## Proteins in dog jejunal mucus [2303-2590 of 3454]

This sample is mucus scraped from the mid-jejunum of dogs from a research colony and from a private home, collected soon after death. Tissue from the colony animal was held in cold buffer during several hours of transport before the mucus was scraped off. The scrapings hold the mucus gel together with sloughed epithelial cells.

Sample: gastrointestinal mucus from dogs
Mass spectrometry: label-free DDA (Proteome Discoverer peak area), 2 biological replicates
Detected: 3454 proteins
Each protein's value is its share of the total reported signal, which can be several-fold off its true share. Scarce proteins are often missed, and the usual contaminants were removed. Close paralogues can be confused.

2303. A0A5F4CCM1 – Peptidylprolyl isomerase | 12 ppm
2304. HIP1R – Huntingtin interacting protein 1 related [A0A5F4CMB3] | 12 ppm
2305. B3GNT3 – Hexosyltransferase [E2RG07] | 12 ppm, detected in 1 of 2
2306. VPS26B – VPS26, retromer complex component B [J9P516] | 12 ppm, detected in 1 of 2
2307. PIP4K2C – Phosphatidylinositol-5-phosphate 4-kinase type 2 gamma [F1PA10] | 12 ppm, detected in 1 of 2
2308. TBCB – Tubulin folding cofactor B [E2QYN0] | 12 ppm, detected in 1 of 2
2309. SLC37A4 – MFS domain-containing protein [A0A5F4CBR4] | 12 ppm, detected in 1 of 2
2310. HPCAL1 – Hippocalcin like 1 [J9P211] | 12 ppm
2311. RDH11 – Retinol dehydrogenase 11 [A0A5F4C364] | 12 ppm
2312. PARP12 – Poly(ADP-ribose) polymerase family member 12 [F1P6K5] | 12 ppm
2313. BLVRB – Biliverdin reductase B [E2QVU9] | 12 ppm
2314. TMCO1 – Calcium load-activated calcium channel [E2RGT2] | 11 ppm, detected in 1 of 2
2315. ARHGAP5 – Rho GTPase activating protein 5 [E2RED4] | 11 ppm
2316. SERPINF2 – Serpin family F member 2 [A0A5F4CB96] | 11 ppm
2317. PPP4R3A – Protein phosphatase 4 regulatory subunit 3A [A0A5F4BW69] | 11 ppm
2318. STAG2 – Stromal antigen 2 [A0A5F4DCL4] | 11 ppm
2319. FETUB – Fetuin B [E2R9B6] | 11 ppm
2320. ATG4B – Cysteine protease [F1PAF7] | 11 ppm, detected in 1 of 2
2321. PSEN1 – Presenilin [F1PHD2] | 11 ppm, detected in 1 of 2
2322. RAP2C – RAP2C, member of RAS oncogene family [F1PPL6] | 11 ppm
2323. CALCOCO2 – Calcium binding and coiled-coil domain 2 [J9P4J6] | 11 ppm
2324. CSTF1 – Cleavage stimulation factor subunit 1 [E2QUB3] | 11 ppm
2325. HARS2 – Histidyl-tRNA synthetase 2, mitochondrial [A0A5F4BRS0] | 11 ppm, detected in 1 of 2
2326. PARP14 [F6ULD4] | 11 ppm
2327. NECAP2 – NECAP endocytosis associated 2 [E2QYI2] | 11 ppm
2328. STK4 – Serine/threonine kinase 4 [F1PGB1] | 11 ppm
2329. LAMP2 – Lysosomal associated membrane protein 2 [E2RNJ1] | 11 ppm
2330. BCAT2 – Branched-chain-amino-acid aminotransferase [A0A5F4CZS3] | 11 ppm
2331. CLEC3B – C-type lectin domain family 3 member B [E2RPB8] | 11 ppm, detected in 1 of 2
2332. A0A5F4DGQ0 – ApaG domain-containing protein | 11 ppm, detected in 1 of 2
2333. PDS5A – Uncharacterized protein [E2R7R4] | 11 ppm
2334. HIKESHI – Heat shock protein nuclear import factor hikeshi [J9P373] | 11 ppm
2335. ERO1B – Endoplasmic reticulum oxidoreductase 1 beta [A0A5F4CEG4] | 11 ppm
2336. RIPK1 – Receptor interacting serine/threonine kinase 1 [F1PQX4] | 11 ppm
2337. SHTN1 – Shootin 1 [A0A5F4C202] | 11 ppm
2338. ABCG8 – ATP binding cassette subfamily G member 8 [F1PS83] | 11 ppm
2339. J9NTK7 – V-type proton ATPase subunit G | 11 ppm
2340. AK1 – Adenylate kinase isoenzyme 1 [J9P9T3] | 11 ppm, detected in 1 of 2
2341. PARP1 [J9NXE3] | 11 ppm
2342. FAT2 – FAT atypical cadherin 2 [J9P405] | 11 ppm, detected in 1 of 2
2343. FKBP11 – Peptidylprolyl isomerase [A0A5F4BZ76] | 11 ppm
2344. GOLGA7 – Golgin A7 [E2R2A1] | 11 ppm, detected in 1 of 2
2345. KCNA10 – Potassium voltage-gated channel subfamily A member 10 [J9P8P1] | 11 ppm
2346. RUFY1 – RUN and FYVE domain containing 1 [A0A5F4DF34] | 11 ppm
2347. SART1 – Spliceosome associated factor 1, recruiter of U4/U6.U5 tri-snRNP [F1P818] | 11 ppm
2348. ZDBF2 – Zinc finger DBF-type containing 2 [J9P7B0] | 11 ppm, detected in 1 of 2
2349. BCKDHA – 2-oxoisovalerate dehydrogenase subunit alpha [F1PI86] | 11 ppm
2350. PDZD11 – PDZ domain containing 11 [J9NRG7] | 11 ppm
2351. CYTH3 – Cytohesin 3 [J9PA23] | 11 ppm
2352. CUL5 – Cullin 5 [F1P9Q4] | 11 ppm
2353. SPG21 – SPG21 abhydrolase domain containing, maspardin [E2QSZ2] | 11 ppm
2354. PGAM5 – PGAM family member 5, mitochondrial serine/threonine protein phosphatase [E2R7R9] | 11 ppm, detected in 1 of 2
2355. PPP4R1 – Protein phosphatase 4 regulatory subunit 1 [A0A5F4CUI8] | 11 ppm
2356. DLA-79 – Ig-like domain-containing protein [A0A5F4CV85] | 11 ppm
2357. NDUFA3 – Uncharacterized protein [E2R342] | 11 ppm
2358. COG5 – Component of oligomeric golgi complex 5 [F1P834] | 11 ppm
2359. MOV10 – Mov10 RISC complex RNA helicase [F1P7T4] | 11 ppm
2360. BCAR1 – BCAR1 scaffold protein, Cas family member [A0A5F4CAP1] | 11 ppm, detected in 1 of 2
2361. NAA16 – N(alpha)-acetyltransferase 16, NatA auxiliary subunit [A0A5F4BQ54] | 11 ppm, detected in 1 of 2
2362. SLK – STE20 like kinase [E2RFZ4] | 11 ppm
2363. DDX42 – DEAD-box helicase 42 [A0A5F4BV04] | 11 ppm
2364. SEPTIN1 – Septin 1 [F1PGQ6] | 11 ppm
2365. CSNK2B – Casein kinase II subunit beta [E2RP71] | 11 ppm, detected in 1 of 2
2366. NAPG – NSF attachment protein gamma [E2R561] | 11 ppm
2367. RPL35 – Ribosomal protein L35 [A0A5F4D4E3] | 11 ppm, detected in 1 of 2
2368. SUGCT – Succinyl-CoA:glutarate-CoA transferase [A0A5F4D2H1] | 11 ppm
2369. MYD88 – Myeloid differentiation primary response protein MyD88 [A0A5F4BUC4] | 11 ppm
2370. MAP2K3 – Mitogen-activated protein kinase kinase 3 [F1PXD8] | 11 ppm
2371. TBC1D9B – TBC1 domain family member 9B [A0A5F4BSW1] | 11 ppm
2372. NUP58 – Nucleoporin 58 [A0A5F4C7X6] | 11 ppm, detected in 1 of 2
2373. GOLGA2 – Uncharacterized protein [A0A5F4C0Z8] | 11 ppm
2374. GOLGA3 – Golgin A3 [A0A5F4BNU2] | 11 ppm
2375. EXOC2 – Exocyst complex component 2 [E2RCW3] | 11 ppm
2376. ASNS – Asparagine synthetase [glutamine-hydrolyzing] [E2RF46] | 10 ppm
2377. POLR2D – RNA polymerase II subunit D [E2RPH1] | 10 ppm
2378. ACTR1B – Actin related protein 1B [E2RHX6] | 10 ppm
2379. AGPAT4 – 1-acylglycerol-3-phosphate O-acyltransferase 4 [F6Y4T4] | 10 ppm, detected in 1 of 2
2380. A0A5F4C393 – Uncharacterized protein | 10 ppm
2381. PPP3R1 – Uncharacterized protein [A0A5F4DG40] | 10 ppm
2382. TGFBI – Transforming growth factor beta induced [F1PW10] | 10 ppm, detected in 1 of 2
2383. TMTC3 – Transmembrane O-mannosyltransferase targeting cadherins 3 [E2QUG9] | 10 ppm
2384. PGAM2 – Phosphoglycerate mutase [A0A5F4CY32] | 10 ppm
2385. GOLPH3L – Golgi phosphoprotein 3 like [J9P0D5] | 10 ppm
2386. PGM5 – Phosphoglucomutase 5 [F1PBZ5] | 10 ppm
2387. AUP1 – AUP1 lipid droplet regulating VLDL assembly factor [F6XB90] | 10 ppm
2388. KCNH7 – Potassium voltage-gated channel subfamily H member 7 [A0A5F4CYD2] | 10 ppm
2389. NUDT16 – Nudix hydrolase 16 [F1Q0M6] | 10 ppm, detected in 1 of 2
2390. TEP1 – Telomerase associated protein 1 [A0A5F4C711] | 10 ppm
2391. GOLGA5 – Golgin A5 [E2QWJ2] | 10 ppm
2392. TIMM21 – Translocase of inner mitochondrial membrane 21 [A0A5F4BUQ9] | 10 ppm
2393. CARM1 – Coactivator associated arginine methyltransferase 1 [A0A5F4D6D3] | 10 ppm
2394. ITGB3 – Integrin beta [F1PPG5] | 10 ppm
2395. SMARCA5 – SWI/SNF related, matrix associated, actin dependent regulator of chromatin, subfamily a, member 5 [A0A5F4CEG7] | 10 ppm
2396. ASPDH – Aspartate dehydrogenase domain containing [A0A5F4CZJ5] | 10 ppm
2397. MARK2 – Non-specific serine/threonine protein kinase [F1PVS6] | 10 ppm
2398. CTRL – Chymotrypsin like [F1PA60] | 10 ppm, detected in 1 of 2
2399. COPS5 – COP9 signalosome subunit 5 [E2QWE0] | 10 ppm
2400. TOR1AIP2 – Torsin 1A interacting protein 2 [J9PB64] | 10 ppm
2401. ODR4 – Odr-4 GPCR localization factor homolog [E2QSA1] | 10 ppm
2402. BCL2L15 – BCL2 like 15 [E2RLJ6] | 10 ppm, detected in 1 of 2
2403. SMARCC2 – SWI/SNF related, matrix associated, actin dependent regulator of chromatin subfamily c member 2 [A0A5F4CY98] | 10 ppm
2404. MRPS31 – Mitochondrial ribosomal protein S31 [F6XJI8] | 10 ppm
2405. SDCBP – Uncharacterized protein [F1PKR0] | 10 ppm, detected in 1 of 2
2406. ATL3 – Atlastin GTPase 3 [F1PU09] | 10 ppm
2407. CSNK2A2 – Casein kinase 2 alpha 2 [A0A5F4CY05] | 10 ppm, detected in 1 of 2
2408. A0A5F4BV60 – Peptidyl-prolyl cis-trans isomerase | 10 ppm, detected in 1 of 2
2409. MAP7 – Microtubule associated protein 7 [A0A5F4D3A2] | 10 ppm
2410. ARFGAP2 – ADP ribosylation factor GTPase activating protein 2 [A0A5F4BVD7] | 10 ppm
2411. GTF2I – General transcription factor IIi [A0A5F4CPK3] | 10 ppm
2412. ATP6V0D1 – V-type proton ATPase subunit [E2RJQ8] | 10 ppm
2413. CEL – Carboxyl ester lipase [F1PHD0] | 10 ppm, detected in 1 of 2
2414. SCYL1 – SCY1 like pseudokinase 1 [J9NZ80] | 10 ppm
2415. YME1L1 – YME1 like 1 ATPase [A0A5F4CTC9] | 10 ppm
2416. PAF1 – PAF1 homolog, Paf1/RNA polymerase II complex component [E2RFT3] | 10 ppm
2417. VBP1 – Prefoldin subunit 3 [F6XQ49] | 10 ppm, detected in 1 of 2
2418. SSBP1 – Single stranded DNA binding protein 1 [E2RST4] | 10 ppm, detected in 1 of 2
2419. LOC612644 – Cytochrome c oxidase subunit [E2R9R2] | 10 ppm
2420. NIPBL – Nipped-B protein [J9NZL2] | 10 ppm
2421. MAPKAPK3 – MAPK activated protein kinase 3 [F1PU32] | 10 ppm
2422. GABARAPL2 – GABA type A receptor associated protein like 2 [J9P2Y0] | 9.9 ppm
2423. BET1L – Bet1 golgi vesicular membrane trafficking protein like [E2QW29] | 9.9 ppm, detected in 1 of 2
2424. NUP205 – Nucleoporin 205 [A0A5F4CN34] | 9.9 ppm
2425. ESYT2 – Extended synaptotagmin 2 [F1P8K0] | 9.9 ppm
2426. RAB3GAP1 – RAB3 GTPase activating protein catalytic subunit 1 [J9NVN6] | 9.8 ppm, detected in 1 of 2
2427. FAM151B – Family with sequence similarity 151 member B [F1P9Q7] | 9.8 ppm, detected in 1 of 2
2428. DAPK3 – Death associated protein kinase 3 [E2QVH6] | 9.7 ppm, detected in 1 of 2
2429. TFAM – Transcription factor A, mitochondrial [E2RJ35] | 9.7 ppm
2430. SMARCC1 – SWI/SNF related, matrix associated, actin dependent regulator of chromatin subfamily c member 1 [A0A5F4BXC6] | 9.7 ppm
2431. LOC475497 – Uncharacterized protein [H9GW57] | 9.6 ppm
2432. IGF2BP3 – Insulin like growth factor 2 mRNA binding protein 3 [F1Q3T8] | 9.6 ppm
2433. LARP4 – La ribonucleoprotein domain family member 4 [A0A5F4BV71] | 9.6 ppm
2434. CBX1 – Chromobox 1 [A0A5F4D7Y7] | 9.5 ppm, detected in 1 of 2
2435. RP2 – Protein XRP2 [E2RK13] | 9.5 ppm
2436. PDK2 – Protein-serine/threonine kinase [F1P918] | 9.5 ppm
2437. PIEZO2 – Piezo-type mechanosensitive ion channel component [F1PRG3] | 9.5 ppm
2438. FLAD1 – FAD synthase [F1PSQ8] | 9.5 ppm
2439. MRI1 – Methylthioribose-1-phosphate isomerase [E2R7C2] | 9.5 ppm
2440. TRIP11 – Thyroid hormone receptor interactor 11 [A0A5F4C5E3] | 9.5 ppm
2441. SERPINH1 – Serpin family H member 1 [E2RHY7] | 9.5 ppm
2442. SNTB2 – Syntrophin beta 2 [F1PBV5] | 9.5 ppm
2443. PML – Promyelocytic leukemia [A0A5F4C0D9] | 9.5 ppm
2444. TRIP12 – Thyroid hormone receptor interactor 12 [A0A5F4BR17] | 9.5 ppm
2445. HIBADH – 3-hydroxyisobutyrate dehydrogenase [F1PYB6] | 9.4 ppm
2446. ARHGAP45 – Rho GTPase activating protein 45 [F1PBT1] | 9.4 ppm
2447. SLC51A – Solute carrier family 51 alpha subunit [E2REQ9] | 9.4 ppm, detected in 1 of 2
2448. SLC33A1 – Solute carrier family 33 member 1 [E2RTD2] | 9.4 ppm, detected in 1 of 2
2449. CKAP4 – Cytoskeleton associated protein 4 [F1PEI2] | 9.3 ppm
2450. ACP1 – Acid phosphatase 1 [J9NU66] | 9.3 ppm
2451. MTOR – Serine/threonine-protein kinase mTOR [A0A5F4C3W4] | 9.3 ppm
2452. DCTN3 – Dynactin subunit 3 [A0A5F4C381] | 9.3 ppm
2453. KALRN – Kalirin RhoGEF kinase [A0A5F4BZ73] | 9.3 ppm
2454. PUM2 – Pumilio RNA binding family member 2 [A0A5F4D275] | 9.3 ppm
2455. SAFB – Scaffold attachment factor B [E2QYH6] | 9.3 ppm
2456. A0A5F4D8J3 – PDZ domain-containing protein | 9.2 ppm, detected in 1 of 2
2457. SCRN2 – Secernin 2 [E2QTH4] | 9.2 ppm, detected in 1 of 2
2458. TXNIP – Thioredoxin interacting protein [E2QX20] | 9.2 ppm
2459. PPIP5K2 – Inositol hexakisphosphate and diphosphoinositol-pentakisphosphate kinase [A0A5F4BVF8] | 9.2 ppm, detected in 1 of 2
2460. DLG1 – Discs large MAGUK scaffold protein 1 [F1PCU2] | 9.2 ppm
2461. GOLGA4 – Golgin A4 [A0A5F4C7D3] | 9.2 ppm
2462. ABCB7 – ATP binding cassette subfamily B member 7 [A0A5F4CF56] | 9.2 ppm, detected in 1 of 2
2463. DDX60 – DExD/H-box helicase 60 [A0A5F4CW96] | 9.2 ppm
2464. PSMB7 – Proteasome subunit beta [E2RPC6] | 9.1 ppm, detected in 1 of 2
2465. FNBP1L – Formin binding protein 1 like [J9P2F2] | 9.1 ppm
2466. TPMT – Thiopurine S-methyltransferase [J9NZW9] | 9.1 ppm
2467. UGGT2 – UDP-glucose glycoprotein glucosyltransferase 2 [A0A5F4CZ46] | 9.1 ppm
2468. LRRC1 – Leucine rich repeat containing 1 [J9NVX1] | 9.1 ppm
2469. ARHGAP26 – Rho GTPase activating protein 26 [A0A5F4CJG7] | 9.1 ppm
2470. SEC62 – Translocation protein SEC62 [J9NUW8] | 9.1 ppm
2471. PLCL2 – Phosphoinositide phospholipase C [A0A5F4BR54] | 9.1 ppm, detected in 1 of 2
2472. ATG5 – Autophagy protein 5 [F6V678] | 9.1 ppm
2473. IFGGB2 – Interferon-gamma-inducible GTPase IFGGB2 protein [J7NP21] | 9 ppm
2474. RPS6KA5 – Ribosomal protein S6 kinase [F1PMJ3] | 9 ppm
2475. LANCL1 – LanC like 1 [E2RQR4] | 9 ppm
2476. LCLAT1 – Lysocardiolipin acyltransferase 1 [J9NVZ5] | 9 ppm
2477. ROCK1 – Rho associated coiled-coil containing protein kinase 1 [A0A5F4BRJ3] | 9 ppm
2478. KRT89 – IF rod domain-containing protein [A0A5F4CNE9] | 9 ppm
2479. SLC12A2 – Solute carrier family 12 member 2 [A0A5F4CNC8] | 9 ppm
2480. NIT1 – Nitrilase 1 [F1PLS8] | 9 ppm
2481. CTSB – Cathepsin B [E2R6Q7] | 9 ppm
2482. FCSK – Fucose kinase [A0A5F4D2M0] | 9 ppm
2483. CCDC22 – Coiled-coil domain containing 22 [E2R8W3] | 9 ppm
2484. DYRK3 – Dual specificity tyrosine phosphorylation regulated kinase 3 [F1PZ82] | 8.9 ppm
2485. MRPL1 – Mitochondrial ribosomal protein L1 [E2RQ67] | 8.9 ppm
2486. CYGB – Cytoglobin [F1PDN7] | 8.9 ppm
2487. DQX1 – DEAQ-box RNA dependent ATPase 1 [E2QXW1] | 8.9 ppm, detected in 1 of 2
2488. CDC73 – Cell division cycle 73 [A0A5F4DJ29] | 8.9 ppm
2489. LOC100685620 – Alpha-1-acid glycoprotein [F6Y713] | 8.8 ppm, detected in 1 of 2
2490. SEL1L – SEL1L adaptor subunit of ERAD E3 ubiquitin ligase [A0A5F4DDA5] | 8.8 ppm
2491. FIP1L1 – Factor interacting with PAPOLA and CPSF1 [A0A5F4CZG5] | 8.8 ppm
2492. SKIV2L – Ski2 like RNA helicase [E2RSD6] | 8.8 ppm
2493. FUBP3 – Far upstream element binding protein 3 [F1PEW1] | 8.8 ppm
2494. SNW1 – SNW domain containing 1 [J9P334] | 8.8 ppm
2495. LCMT1 – Leucine carboxyl methyltransferase 1 [J9P9V1] | 8.8 ppm, detected in 1 of 2
2496. MRPS16 – Uncharacterized protein [J9NS54] | 8.8 ppm
2497. FXN – Frataxin [A6Q0K4] | 8.8 ppm
2498. CSTF3 – Cleavage stimulation factor subunit 3 [E2R479] | 8.8 ppm, detected in 1 of 2
2499. HBS1L – HBS1 like translational GTPase [A0A5F4C3E5] | 8.8 ppm
2500. SLC36A1 – Solute carrier family 36 member 1 [A0A5F4CX04] | 8.8 ppm
2501. HTRA2 – PDZ domain-containing protein [A0A5F4DB53] | 8.8 ppm, detected in 1 of 2
2502. PARP9 – Poly(ADP-ribose) polymerase family member 9 [A0A5F4BSE5] | 8.7 ppm
2503. TRADD – TNFRSF1A associated via death domain [E2REX3] | 8.7 ppm
2504. SDC4 – Syndecan 4 [J9NZ79] | 8.7 ppm, detected in 1 of 2
2505. P4HA2 – Prolyl 4-hydroxylase subunit alpha 2 [F1PTP6] | 8.7 ppm
2506. ABI1 – Abl interactor 1 [A0A5F4CR77] | 8.7 ppm
2507. LRRFIP1 – LRR binding FLII interacting protein 1 [A0A5F4CTQ3] | 8.7 ppm
2508. EMC3 – ER membrane protein complex subunit 3 [E2RMQ3] | 8.7 ppm
2509. MRPL21 – Mitochondrial ribosomal protein L21 [J9P2W1] | 8.7 ppm, detected in 1 of 2
2510. CAPN13 – Calpain 13 [E2QWT7] | 8.7 ppm, detected in 1 of 2
2511. LYAR – Ly1 antibody reactive [E2RHX1] | 8.6 ppm, detected in 1 of 2
2512. SNX27 – Sorting nexin 27 [E2RM53] | 8.6 ppm
2513. TMEM165 – Transmembrane protein 165 [F1PU63] | 8.6 ppm
2514. HNRNPLL – Heterogeneous nuclear ribonucleoprotein L like [A0A5F4CEQ0] | 8.6 ppm
2515. BRD4 – Bromodomain containing 4 [J9PBL2] | 8.6 ppm
2516. PTK2 – Protein tyrosine kinase 2 [A0A5F4CSN8] | 8.6 ppm
2517. LARP4B – La ribonucleoprotein domain family member 4B [A0A5F4C5I3] | 8.6 ppm, detected in 1 of 2
2518. ERAP2 – Aminopeptidase [F1PZG5] | 8.6 ppm
2519. STIM1 – Stromal interaction molecule 1 [F1PIS1] | 8.5 ppm
2520. CTBP2 – C-terminal binding protein 2 [A0A5F4CH35] | 8.5 ppm
2521. FBXO7 – F-box protein 7 [A0A5F4C3N6] | 8.5 ppm
2522. MFN1 – Mitofusin 1 [F1Q1G1] | 8.5 ppm
2523. PTK2B – Protein tyrosine kinase 2 beta [E2QTG4] | 8.5 ppm
2524. POLD1 – DNA polymerase [A0A5F4CN63] | 8.5 ppm, detected in 1 of 2
2525. PTGES2 – Prostaglandin E synthase 2 [B4YY03] | 8.5 ppm
2526. HS1BP3 – HCLS1 binding protein 3 [E2RT33] | 8.5 ppm, detected in 1 of 2
2527. MFN2 – Mitofusin 2 [E2R3M9] | 8.4 ppm
2528. PFDN5 – Uncharacterized protein [E2RC92] | 8.4 ppm
2529. RCOR1 – REST corepressor 1 [F1PEI0] | 8.4 ppm, detected in 1 of 2
2530. RCOR3 – REST corepressor 3 [E2RRB8] | 8.4 ppm, detected in 1 of 2
2531. LGALSL – Galectin [J9P3N4] | 8.4 ppm, detected in 1 of 2
2532. KIF13A – Kinesin family member 13A [A0A5F4C572] | 8.4 ppm
2533. OSBPL10 – Oxysterol-binding protein [A0A5F4DBJ3] | 8.4 ppm
2534. WDR90 – Mitochondrial Rho GTPase [J9NUN4] | 8.4 ppm, detected in 1 of 2
2535. RAB11FIP1 – RAB11 family interacting protein 1 [A0A5F4C7Q2] | 8.4 ppm, detected in 1 of 2
2536. COPG2 – Coatomer subunit gamma [A0A5F4DFH7] | 8.4 ppm
2537. PPP3CA – Serine/threonine-protein phosphatase [A0A5F4CDS7] | 8.3 ppm
2538. MFAP1 – Microfibril associated protein 1 [E2RMM3] | 8.3 ppm, detected in 1 of 2
2539. ELMO3 – Engulfment and cell motility 3 [F1P6Y1] | 8.3 ppm
2540. NIT2 – Nitrilase family member 2 [F1PTD1] | 8.3 ppm
2541. SIDT2 – SID1 transmembrane family member 2 [F1PHM1] | 8.3 ppm, detected in 1 of 2
2542. STK38 – Non-specific serine/threonine protein kinase [E2RA10] | 8.3 ppm
2543. SKP1 – S-phase kinase associated protein 1 [E2RRW0] | 8.3 ppm
2544. TBL2 – Transducin beta like 2 [E2RP67] | 8.2 ppm
2545. WASHC4 – WASH complex subunit 4 [A0A5F4D7T4] | 8.2 ppm
2546. SHFL – Shiftless antiviral inhibitor of ribosomal frameshifting [E2RGC2] | 8.2 ppm, detected in 1 of 2
2547. DNAJC8 – DnaJ heat shock protein family (Hsp40) member C8 [E2QRU0] | 8.2 ppm
2548. STX5 – Syntaxin 5 [E2R287] | 8.2 ppm
2549. HK1 – Hexokinase 1 [A0A5F4DB28] | 8.2 ppm
2550. IRF6 – Interferon regulatory factor 6 [E2QSS0] | 8.2 ppm, detected in 1 of 2
2551. CKAP5 – Cytoskeleton associated protein 5 [E2RSW0] | 8.2 ppm
2552. MBOAT7 – Membrane bound O-acyltransferase domain containing 7 [E2R3X6] | 8.1 ppm
2553. VWF – von Willebrand factor [G1K2B9] | 8.1 ppm
2554. UCHL1 – Ubiquitin carboxyl-terminal hydrolase [F6XVD7] | 8.1 ppm, detected in 1 of 2
2555. BAIAP2L2 – BAI1 associated protein 2 like 2 [E2RPF5] | 8.1 ppm
2556. GPAA1 – Glycosylphosphatidylinositol anchor attachment 1 [E2REN2] | 8.1 ppm
2557. LOC608697 – Uncharacterized protein [A0A5F4CMI3] | 8.1 ppm
2558. FERMT2 – Fermitin family member 2 [F1PFB4] | 8.1 ppm, detected in 1 of 2
2559. PRPS2 – Phosphoribosyl pyrophosphate synthetase 2 [A0A5F4CCT6] | 8.1 ppm, detected in 1 of 2
2560. TMC4 – Transmembrane channel-like protein [F6XXH4] | 8.1 ppm
2561. PCDH1 – Protocadherin 1 [A0A5F4D6J0] | 8.1 ppm
2562. PGPEP1 – Pyroglutamyl-peptidase I [F1PDJ4] | 8.1 ppm, detected in 1 of 2
2563. HEXA – Uncharacterized protein [A0A5F4DBG9] | 8.1 ppm
2564. EML1 – EMAP like 1 [F1PB92] | 8 ppm
2565. MYO1C – Myosin IC [A0A5F4CV08] | 8 ppm, detected in 1 of 2
2566. BCLAF1 – BCL2 associated transcription factor 1 [F6XCS5] | 8 ppm, detected in 1 of 2
2567. HDHD5 – Haloacid dehalogenase like hydrolase domain containing 5 [F1Q482] | 8 ppm, detected in 1 of 2
2568. NRDC – Nardilysin convertase [A0A5F4CD56] | 8 ppm
2569. PIGG – Phosphatidylinositol glycan anchor biosynthesis class G [A0A5F4DD87] | 8 ppm
2570. CPPED1 – Calcineurin like phosphoesterase domain containing 1 [J9NVX5] | 8 ppm
2571. MCFD2 – Multiple coagulation factor deficiency 2 [J9NWC4] | 8 ppm, detected in 1 of 2
2572. PPFIBP1 – PPFIA binding protein 1 [J9NXW9] | 7.9 ppm, detected in 1 of 2
2573. HMBS – Hydroxymethylbilane synthase [A0A5F4BPI0] | 7.9 ppm, detected in 1 of 2
2574. COLGALT1 – Collagen beta(1-O)galactosyltransferase 1 [A0A5F4DIW9] | 7.9 ppm
2575. FMO4 – Dimethylaniline monooxygenase [E2RI71] | 7.9 ppm
2576. TCEA1 – Transcription elongation factor A1 [A0A5F4DHS0] | 7.9 ppm
2577. COG4 – Component of oligomeric golgi complex 4 [A0A5F4CAS3] | 7.9 ppm
2578. UROD – Uroporphyrinogen decarboxylase [A0A5F4CCS9] | 7.9 ppm
2579. SF3B4 – Splicing factor 3b subunit 4 [E2R5T2] | 7.9 ppm
2580. RPL28 – Ribosomal protein L28 [E2R0A6] | 7.8 ppm, detected in 1 of 2
2581. PPP6R1 – Protein phosphatase 6 regulatory subunit 1 [F1PPP3] | 7.8 ppm
2582. ATG7 – Autophagy related 7 [F1PI66] | 7.8 ppm
2583. SLC39A14 – Solute carrier family 39 member 14 [A0A5F4BX70] | 7.8 ppm
2584. EHBP1L1 – EH domain binding protein 1 like 1 [F1P7S2] | 7.8 ppm
2585. A0A5F4C4S8 – Gp_dh_C domain-containing protein | 7.8 ppm
2586. TNS3 – Tensin 3 [A0A5F4CBR1] | 7.8 ppm
2587. TNS1 – Tensin 1 [E2RL77] | 7.8 ppm
2588. KIAA2013 [A0A5F4DFT5] | 7.8 ppm
2589. TNC – Tenascin C [A0A5F4BZ85] | 7.8 ppm, detected in 1 of 2
2590. HDHD3 – Haloacid dehalogenase like hydrolase domain containing 3 [E2R983] | 7.7 ppm